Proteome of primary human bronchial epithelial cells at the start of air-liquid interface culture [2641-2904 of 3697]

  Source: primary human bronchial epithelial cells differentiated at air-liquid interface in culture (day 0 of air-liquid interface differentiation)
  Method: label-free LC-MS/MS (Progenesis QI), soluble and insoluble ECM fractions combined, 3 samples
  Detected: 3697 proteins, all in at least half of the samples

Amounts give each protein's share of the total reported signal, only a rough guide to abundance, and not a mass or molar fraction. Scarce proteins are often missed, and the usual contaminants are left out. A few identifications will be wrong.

Rank	Gene	Description	Abundance (ppm)	Detected in
2641	CAPNS2	Calpain small subunit 2	3.9	3/3
2642	UPF2	Regulator of nonsense transcripts 2	3.9	3/3
2643	RAB22A	Ras-related protein Rab-22A	3.9	3/3
2644	CDK1/CDK2	Cyclin-dependent kinase 1	3.9	3/3
2645	GRSF1	G-rich sequence factor 1	3.9	3/3
2646	PIP4K2C	Phosphatidylinositol 5-phosphate 4-kinase type-2 gamma	3.9	3/3
2647	HDAC1	Histone deacetylase 1	3.8	3/3
2648	DTD1	D-aminoacyl-tRNA deacylase 1	3.8	3/3
2649	STK36	Serine/threonine-protein kinase 36	3.8	3/3
2650	UBE2V1	Ubiquitin-conjugating enzyme E2 variant 1	3.8	3/3
2651	PLBD1	Phospholipase B-like 1	3.8	3/3
2652	GRN	Progranulin	3.8	3/3
2653	COPS8	COP9 signalosome complex subunit 8	3.8	3/3
2654	DEGS2	Sphingolipid delta(4)-desaturase/C4-monooxygenase DES2	3.8	3/3
2655	ASL	Argininosuccinate lyase	3.8	3/3
2656	MTM1	Myotubularin	3.8	3/3
2657	WDR36	WD repeat-containing protein 36	3.8	3/3
2658	CFAP251	Cilia- and flagella-associated protein 251	3.8	3/3
2659	DYNC2LI1	Cytoplasmic dynein 2 light intermediate chain 1	3.8	3/3
2660	DARS2	Aspartate--tRNA ligase, mitochondrial	3.7	3/3
2661	DAPK3/DAPK1	Death-associated protein kinase 3	3.7	3/3
2662	MAPRE3	Microtubule-associated protein RP/EB family member 3	3.7	3/3
2663	MBNL1/MBNL2	Muscleblind-like protein 1	3.7	3/3
2664	NDUFA12	NADH dehydrogenase [ubiquinone] 1 alpha subcomplex subunit 12	3.7	3/3
2665	SEL1L	Protein sel-1 homolog 1	3.7	2/3
2666	TIMP3	Metalloproteinase inhibitor 3	3.7	3/3
2667	MAP2K3/MAP2K6	Dual specificity mitogen-activated protein kinase kinase 3	3.7	3/3
2668	CARS2	Probable cysteine--tRNA ligase, mitochondrial	3.7	3/3
2669	GALNT7	N-acetylgalactosaminyltransferase 7	3.7	3/3
2670	YTHDF2	YTH domain-containing family protein 2	3.7	3/3
2671	SAXO4	Stabilizer of axonemal microtubules 4	3.7	3/3
2672	MTX3	Metaxin-3	3.7	3/3
2673	SYMPK	Symplekin	3.6	3/3
2674	STK38	Serine/threonine-protein kinase 38	3.6	3/3
2675	ACOT8	Acyl-coenzyme A thioesterase 8	3.6	3/3
2676	BUD31	Protein BUD31 homolog	3.6	3/3
2677	A2ML1	Alpha-2-macroglobulin-like protein 1	3.6	3/3
2678	EHHADH	Peroxisomal bifunctional enzyme	3.6	3/3
2679	PDS5A	Sister chromatid cohesion protein PDS5 homolog A	3.6	3/3
2680	QDPR	Dihydropteridine reductase	3.6	3/3
2681	EXOC3	Exocyst complex component 3	3.6	3/3
2682	NRAS	GTPase NRas	3.6	3/3
2683	NUP35	Nucleoporin NUP35	3.6	3/3
2684	RAD21	Double-strand-break repair protein rad21 homolog	3.5	3/3
2685	UBA3	NEDD8-activating enzyme E1 catalytic subunit	3.5	3/3
2686	RSPH3	Radial spoke head protein 3 homolog	3.5	3/3
2687	WDR12	Ribosome biogenesis protein WDR12	3.5	3/3
2688	ARHGAP35	Rho GTPase-activating protein 35	3.5	3/3
2689	UPK1B	Uroplakin-1b	3.5	3/3
2690	MRPL41	Large ribosomal subunit protein mL41	3.5	3/3
2691	DUSP14	Dual specificity protein phosphatase 14	3.5	3/3
2692	OAS2	2'-5'-oligoadenylate synthase 2	3.5	3/3
2693	RAB8B	Ras-related protein Rab-8B	3.5	3/3
2694	VTI1B	Vesicle transport through interaction with t-SNAREs homolog 1B	3.5	3/3
2695	DOCK7	Dedicator of cytokinesis protein 7	3.5	3/3
2696	PPAT	Amidophosphoribosyltransferase	3.5	3/3
2697	DNAJC13	DnaJ homolog subfamily C member 13	3.5	3/3
2698	TRA2A	Transformer-2 protein homolog alpha	3.5	3/3
2699	TRIP10	Cdc42-interacting protein 4	3.4	3/3
2700	SRRM1	Serine/arginine repetitive matrix protein 1	3.4	3/3
2701	CARM1	Histone-arginine methyltransferase CARM1	3.4	3/3
2702	IFT57	Intraflagellar transport protein 57 homolog	3.4	3/3
2703	WASL	Actin nucleation-promoting factor WASL	3.4	3/3
2704	CFAP210	Cilia- and flagella- associated protein 210	3.4	3/3
2705	FAM114A1	Protein NOXP20	3.4	3/3
2706	COG4	Conserved oligomeric Golgi complex subunit 4	3.4	3/3
2707	SLC36A1	Proton-coupled amino acid transporter 1	3.4	3/3
2708	CSTF1	Cleavage stimulation factor subunit 1	3.4	3/3
2709	HEATR1	HEAT repeat-containing protein 1	3.3	3/3
2710	VPS45	Vacuolar protein sorting-associated protein 45	3.3	3/3
2711	SNX12	Sorting nexin-12	3.3	3/3
2712	SMARCD2/SMARCD3	SWI/SNF-related matrix-associated actin-dependent regulator of chromatin subfamily D member 2	3.3	3/3
2713	HYDIN	Hydrocephalus-inducing protein homolog	3.3	3/3
2714	SIAE	Sialate O-acetylesterase	3.3	3/3
2715	ADA	Adenosine deaminase	3.3	3/3
2716	CCDC13	Coiled-coil domain-containing protein 13	3.3	3/3
2717	SULT2B1	Sulfotransferase 2B1	3.3	3/3
2718	LUZP1	Leucine zipper protein 1	3.3	3/3
2719	HYPK	Huntingtin-interacting protein K	3.3	3/3
2720	NDUFS5	NADH dehydrogenase [ubiquinone] iron-sulfur protein 5	3.3	3/3
2721	PLEKHG3	Pleckstrin homology domain-containing family G member 3	3.2	3/3
2722	NAGA	Alpha-N-acetylgalactosaminidase	3.2	3/3
2723	ZFR	Zinc finger RNA-binding protein	3.2	3/3
2724	EXOC7	Exocyst complex component 7	3.2	3/3
2725	EHBP1L1	EH domain-binding protein 1-like protein 1	3.2	3/3
2726	VRK2	Serine/threonine-protein kinase VRK2	3.2	3/3
2727	SART1	U4/U6.U5 tri-snRNP-associated protein 1	3.2	3/3
2728	KIFBP	KIF-binding protein	3.2	3/3
2729	ARL6IP1	ADP-ribosylation factor-like protein 6-interacting protein 1	3.2	3/3
2730	GNPDA1	Glucosamine-6-phosphate deaminase 1	3.2	3/3
2731	PYCR3	Pyrroline-5-carboxylate reductase 3	3.2	3/3
2732	SHTN1	Shootin-1	3.2	3/3
2733	CUL4A	Cullin-4A	3.2	3/3
2734	TRIP4	Activating signal cointegrator 1	3.2	3/3
2735	UBAP2	Ubiquitin-associated protein 2	3.2	3/3
2736	MAPK3/C4orf36	Mitogen-activated protein kinase 3	3.2	3/3
2737	NME3	Nucleoside diphosphate kinase 3	3.1	3/3
2738	MPDU1	Mannose-P-dolichol utilization defect 1 protein	3.1	3/3
2739	CYP4B1	Cytochrome P450 4B1	3.1	3/3
2740	UBR1	E3 ubiquitin-protein ligase UBR1	3.1	3/3
2741	COPG2	Coatomer subunit gamma-2	3.1	3/3
2742	ACTR1B	Beta-centractin	3.1	3/3
2743	SIRT5	NAD-dependent protein deacylase sirtuin-5, mitochondrial	3.1	3/3
2744	ZW10	Centromere/kinetochore protein zw10 homolog	3.1	3/3
2745	FKBP5	Peptidyl-prolyl cis-trans isomerase FKBP5	3.1	3/3
2746	TRMT1L	tRNA (guanine(27)-N(2))-dimethyltransferase	3.1	3/3
2747	LEMD3	Inner nuclear membrane protein Man1	3.1	3/3
2748	DDX39A	ATP-dependent RNA helicase DDX39A	3.1	3/3
2749	PKP4/CTNND2	Plakophilin-4	3.1	3/3
2750	WFDC2	WAP four-disulfide core domain protein 2	3.1	3/3
2751	ILK	Scaffold protein ILK	3.1	3/3
2752	ANAPC7	Anaphase-promoting complex subunit 7	3.1	3/3
2753	ARFGEF1	Brefeldin A-inhibited guanine nucleotide-exchange protein 1	3.1	3/3
2754	ZC3H11A	Zinc finger CCCH domain-containing protein 11A	3	3/3
2755	ADAMTS1	A disintegrin and metalloproteinase with thrombospondin motifs 1	3	3/3
2756	POLDIP3	Polymerase delta-interacting protein 3	3	3/3
2757	SMCHD1	Structural maintenance of chromosomes flexible hinge domain-containing protein 1	3	3/3
2758	YES1	Tyrosine-protein kinase Yes	3	3/3
2759	YAP1	Transcriptional coactivator YAP1	3	3/3
2760	PDE6D	Retinal rod rhodopsin-sensitive cGMP 3',5'-cyclic phosphodiesterase subunit delta	3	3/3
2761	PDCL3	Phosducin-like protein 3	3	3/3
2762	ZC3H14	Zinc finger CCCH domain-containing protein 14	3	3/3
2763	XPOT	Exportin-T	3	3/3
2764	DNAH1	Dynein axonemal heavy chain 1	3	3/3
2765	BPHL	Serine hydrolase BPHL	3	3/3
2766	LNPK	Endoplasmic reticulum junction formation protein lunapark	2.9	3/3
2767	PUM3	Pumilio homolog 3	2.9	3/3
2768	SLMAP	Sarcolemmal membrane-associated protein	2.9	3/3
2769	CD2BP2	CD2 antigen cytoplasmic tail-binding protein 2	2.9	3/3
2770	RBM22	Pre-mRNA-splicing factor RBM22	2.9	3/3
2771	RAB43	Ras-related protein Rab-43	2.9	3/3
2772	ARFGAP2	ADP-ribosylation factor GTPase-activating protein 2	2.9	3/3
2773	PDHX	Pyruvate dehydrogenase protein X component, mitochondrial	2.9	3/3
2774	PCID2	PCI domain-containing protein 2	2.9	3/3
2775	ENOSF1	Mitochondrial enolase superfamily member 1	2.8	3/3
2776	TIA1	Cytotoxic granule associated RNA binding protein TIA1	2.8	3/3
2777	OXCT1	Succinyl-CoA:3-ketoacid coenzyme A transferase 1, mitochondrial	2.8	3/3
2778	BACC1	BPTF-associated chromatin complex component 1	2.8	3/3
2779	MAN2B1	Lysosomal alpha-mannosidase	2.8	3/3
2780	POGLUT3	Protein O-glucosyltransferase 3	2.8	3/3
2781	MICU1	Calcium uptake protein 1, mitochondrial	2.8	3/3
2782	OSTF1	Osteoclast-stimulating factor 1	2.8	3/3
2783	MICALL1	MICAL-like protein 1	2.8	3/3
2784	TNFAIP2	Tumor necrosis factor alpha-induced protein 2	2.8	3/3
2785	DNAAF3/WDR31	Dynein axonemal assembly factor 3	2.8	3/3
2786	GNL2	Nucleolar GTP-binding protein 2	2.8	3/3
2787	UBA7	Ubiquitin-like modifier-activating enzyme 7	2.7	3/3
2788	NELFE	Negative elongation factor E	2.7	3/3
2789	MRPL30	Large ribosomal subunit protein uL30m	2.7	3/3
2790	SH3PXD2B/SH3PXD2A	SH3 and PX domain-containing protein 2B	2.7	3/3
2791	MTA1	Metastasis-associated protein MTA1	2.7	3/3
2792	ECT2L	Epithelial cell-transforming sequence 2 oncogene-like	2.7	3/3
2793	ATP9A	Probable phospholipid-transporting ATPase IIA	2.7	3/3
2794	ITGA5	Integrin alpha-5	2.7	2/3
2795	CFAP161	Cilia- and flagella-associated protein 161	2.7	3/3
2796	UBA52	Ubiquitin-ribosomal protein eL40 fusion protein	2.7	3/3
2797	COG1	Conserved oligomeric Golgi complex subunit 1	2.7	3/3
2798	TIMM21	Mitochondrial import inner membrane translocase subunit Tim21	2.6	3/3
2799	GSTM3	Glutathione S-transferase Mu 3	2.6	3/3
2800	JPT1	Jupiter microtubule associated homolog 1	2.6	3/3
2801	EPB41L3	Band 4.1-like protein 3	2.6	3/3
2802	DTX3L	E3 ubiquitin-protein ligase DTX3L	2.6	3/3
2803	ITPRID2	Protein ITPRID2	2.6	3/3
2804	CRYM	Ketimine reductase mu-crystallin	2.6	3/3
2805	WDR33	pre-mRNA 3' end processing protein WDR33	2.6	3/3
2806	RABL6	Rab-like protein 6	2.6	3/3
2807	PTDSS1	Phosphatidylserine synthase 1	2.6	3/3
2808	MYADM	Myeloid-associated differentiation marker	2.6	3/3
2809	DDAH2	Putative hydrolase DDAH2	2.6	3/3
2810	TNS4	Tensin-4	2.5	3/3
2811	UTP3	Something about silencing protein 10	2.5	3/3
2812	PPM1L	Protein phosphatase 1L	2.5	3/3
2813	NFS1	Cysteine desulfurase	2.5	3/3
2814	ERCC3	General transcription and DNA repair factor IIH helicase/translocase subunit XPB	2.5	3/3
2815	PAK1	Serine/threonine-protein kinase PAK 1	2.5	3/3
2816	SERPINB8	Serpin B8	2.5	3/3
2817	AHCTF1	Protein ELYS	2.5	3/3
2818	HEXIM1	Protein HEXIM1	2.5	3/3
2819	PKN2	Serine/threonine-protein kinase N2	2.5	3/3
2820	ROCK1	Rho-associated protein kinase 1	2.5	3/3
2821	BAG3	BAG family molecular chaperone regulator 3	2.5	3/3
2822	MRPL15	Large ribosomal subunit protein uL15m	2.5	3/3
2823	MRPL13	Large ribosomal subunit protein uL13m	2.5	3/3
2824	ELMO3	Engulfment and cell motility protein 3	2.5	3/3
2825	SRSF5	Serine/arginine-rich splicing factor 5	2.4	3/3
2826	AP1G2	AP-1 complex subunit gamma-like 2	2.4	3/3
2827	RNASET2	Ribonuclease T2	2.4	3/3
2828	KIF21A	Kinesin-like protein KIF21A	2.4	3/3
2829	SNAPIN	SNARE-associated protein Snapin	2.4	3/3
2830	U2AF1L5	U2AF5_HUMAN Splicing factor U2AF 35 kDa subunit-like protein	2.4	3/3
2831	IQUB	IQ motif and ubiquitin-like domain-containing protein	2.4	3/3
2832	FOLR1	Folate receptor alpha	2.4	3/3
2833	RBM17	Splicing factor 45	2.4	3/3
2834	MRPL44	Large ribosomal subunit protein mL44	2.4	3/3
2835	KIF13B/KIF1C	Kinesin-like protein KIF13B	2.4	3/3
2836	VPS51	Vacuolar protein sorting-associated protein 51 homolog	2.4	3/3
2837	QSOX1	Sulfhydryl oxidase 1	2.4	3/3
2838	PRR15	Proline-rich protein 15	2.4	3/3
2839	PCDH1	Protocadherin-1	2.4	3/3
2840	LAMA5	Laminin subunit alpha-5	2.4	3/3
2841	LAMC1	Laminin subunit gamma-1	2.4	3/3
2842	DHX36	ATP-dependent DNA/RNA helicase DHX36	2.3	3/3
2843	CCDC87	Coiled-coil domain-containing protein 87	2.3	3/3
2844	EPS15	Epidermal growth factor receptor substrate 15	2.3	3/3
2845	TSNAX	Translin-associated protein X	2.3	3/3
2846	HSDL1	Inactive hydroxysteroid dehydrogenase-like protein 1	2.3	3/3
2847	STX16	Syntaxin-16	2.3	3/3
2848	TEKT3	Tektin-3	2.3	3/3
2849	NXF1	Nuclear RNA export factor 1	2.3	3/3
2850	CHMP1B	Charged multivesicular body protein 1b	2.3	3/3
2851	SFXN3	Sideroflexin-3	2.3	3/3
2852	ELP3	Elongator complex protein 3	2.3	3/3
2853	RPA2	Replication protein A 32 kDa subunit	2.3	3/3
2854	MCM4	DNA replication licensing factor MCM4	2.3	3/3
2855	IMPDH1	Inosine-5'-monophosphate dehydrogenase 1	2.3	3/3
2856	LSM14A	Protein LSM14 homolog A	2.3	3/3
2857	NTPCR	Cancer-related nucleoside-triphosphatase	2.3	3/3
2858	KLK10	Kallikrein-10	2.3	3/3
2859	LYZ	Lysozyme C	2.2	3/3
2860	UBR2	E3 ubiquitin-protein ligase UBR2	2.2	3/3
2861	PLD3	5'-3' exonuclease PLD3	2.2	3/3
2862	EFCAB7	EF-hand calcium-binding domain-containing protein 7	2.2	3/3
2863	COL18A1	Collagen alpha-1(XVIII) chain	2.2	3/3
2864	CFAP45	Cilia- and flagella-associated protein 45	2.2	3/3
2865	CDC42BPB	Serine/threonine-protein kinase MRCK beta	2.2	3/3
2866	SMARCA4	SWI/SNF-related matrix-associated actin-dependent regulator of chromatin subfamily A member 4	2.2	3/3
2867	DCLK1	Serine/threonine-protein kinase DCLK1	2.2	3/3
2868	GSK3A	Glycogen synthase kinase-3 alpha	2.2	3/3
2869	LUC7L	Putative RNA-binding protein Luc7-like 1	2.2	3/3
2870	NECTIN4	Nectin-4	2.2	3/3
2871	ABCF2	ATP-binding cassette sub-family F member 2	2.2	3/3
2872	DNAJC1	DnaJ homolog subfamily C member 1	2.2	3/3
2873	ATP6V1D	V-type proton ATPase subunit D	2.1	3/3
2874	GNL1	Guanine nucleotide-binding protein-like 1	2.1	3/3
2875	ENTPD3	Ectonucleoside triphosphate diphosphohydrolase 3	2.1	3/3
2876	MMAB	Corrinoid adenosyltransferase MMAB	2.1	3/3
2877	SPACA9	Sperm acrosome-associated protein 9	2.1	3/3
2878	FAM136A	Protein FAM136A	2.1	3/3
2879	PAPSS2	Bifunctional 3'-phosphoadenosine 5'-phosphosulfate synthase 2	2.1	3/3
2880	YLPM1	YLP motif-containing protein 1	2.1	3/3
2881	MYO5C	Unconventional myosin-Vc	2.1	3/3
2882	KIF2A	Kinesin-like protein KIF2A	2.1	3/3
2883	TRUB1	Pseudouridylate synthase TRUB1	2.1	3/3
2884	AASDHPPT	L-aminoadipate-semialdehyde dehydrogenase-phosphopantetheinyl transferase	2.1	3/3
2885	NIF3L1	NIF3-like protein 1	2.1	3/3
2886	SH2D4A	SH2 domain-containing protein 4A	2.1	3/3
2887	CD55	Complement decay-accelerating factor	2.1	3/3
2888	STX8	Syntaxin-8	2.1	3/3
2889	UBL4A	Ubiquitin-like protein 4A	2.1	3/3
2890	MRPL4	Large ribosomal subunit protein uL4m	2.1	3/3
2891	USP39	Ubiquitin carboxyl-terminal hydrolase 39	2.1	3/3
2892	LYPLAL1	Lysophospholipase-like protein 1	2.1	3/3
2893	COMMD3	COMM domain-containing protein 3	2.1	3/3
2894	CERS6	Ceramide synthase 6	2.1	3/3
2895	PCCA	Propionyl-CoA carboxylase alpha chain, mitochondrial	2	3/3
2896	TCTN2	Tectonic-2	2	3/3
2897	ITCH	E3 ubiquitin-protein ligase Itchy homolog	2	3/3
2898	GOSR1	Golgi SNAP receptor complex member 1	2	3/3
2899	ALPL	Alkaline phosphatase, tissue-nonspecific isozyme	2	3/3
2900	DDX27	Probable ATP-dependent RNA helicase DDX27	2	3/3
2901	UBE4A	Ubiquitin conjugation factor E4 A	2	3/3
2902	FARP1	FERM, ARHGEF and pleckstrin domain-containing protein 1	2	3/3
2903	NUP107	Nuclear pore complex protein Nup107	2	3/3
2904	AKAP9/IGF2/JAK1	A-kinase anchor protein 9	2	3/3